== LOC107303346, Phospholipase A1-Igamma1 chloroplastic, Zea mays ==

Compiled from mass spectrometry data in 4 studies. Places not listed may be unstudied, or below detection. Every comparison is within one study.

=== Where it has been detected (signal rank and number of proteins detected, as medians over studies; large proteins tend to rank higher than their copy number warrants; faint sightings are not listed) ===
• leaf — #340 of 1500 (3 studies, 260 to 440)

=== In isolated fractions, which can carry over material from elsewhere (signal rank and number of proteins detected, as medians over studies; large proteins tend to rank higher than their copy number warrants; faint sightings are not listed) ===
• leaf, depleted of abundant proteins — #420 of 2100 (1 study)

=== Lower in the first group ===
• leaves of drought-sensitive popcorn inbred line L61 (Zea mays var. everta); water stress vs well-watered: 2.4× (n=3)
• leaves of popcorn inbred line L80 (low nitrogen use efficiency) at V6 stage; low nitrogen (10% N) vs high nitrogen (100% N): 2× (n=3)
• leaves of popcorn maize seedlings of the osmotic-tolerant inbred line 1824-2; PEG osmotic stress vs control in tolerant line: 4.3× (n=3)
• leaves of popcorn maize seedlings of the osmotic-sensitive inbred line 1877-3; PEG osmotic stress vs control in sensitive line: 3.4× (n=3)